**DYDC2 DPY30 domain-containing protein 2, Homo sapiens**

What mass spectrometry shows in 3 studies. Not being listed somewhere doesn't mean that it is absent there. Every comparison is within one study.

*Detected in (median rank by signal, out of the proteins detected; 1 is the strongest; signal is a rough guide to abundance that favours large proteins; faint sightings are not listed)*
- bronchial epithelial cells	rank 2300 of 3700 (1 study)
- nasal epithelium ALI culture	rank 2600 of 4300 (1 study)
- nasal epithelium ALI culture (Homo sapiens with Severe acute respiratory syndrome coronavirus 2)	rank 2700 of 4300 (1 study)

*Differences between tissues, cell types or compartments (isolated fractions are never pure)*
- laser-microdissected epithelial cells from human fallopian tube lesions and high-grade serous carcinoma | FOXJ1-positive vs FOXJ1-negative epithelium | 2.3-fold higher (n=25)